## Pseudomonas putida aapQ General amino acid ABC transporter, permease protein

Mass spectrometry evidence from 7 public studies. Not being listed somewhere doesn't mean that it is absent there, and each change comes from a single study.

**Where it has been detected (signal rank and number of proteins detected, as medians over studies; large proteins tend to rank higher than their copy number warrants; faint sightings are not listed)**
- cultured cells | rank 990 of 2000 (5 studies, 830 to 1100)

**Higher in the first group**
- gacA deletion vs parent strain — engineered Pseudomonas putida KT2440 strain 2162 cells — quantified only in gacA deletion (n=4)

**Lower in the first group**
- 2-aminoethylphosphonate as sole phosphorus source vs low phosphate — membrane-enriched fraction of cultured Pseudomonas putida BIRD-1 ΔaepXVW mutant cells — quantified only in low phosphate (n=3)
- L-malate added to D-alanine vs D-alanine alone — engineered Pseudomonas putida KT2440 strain grown in M9 minimal medium — 12x (n=3)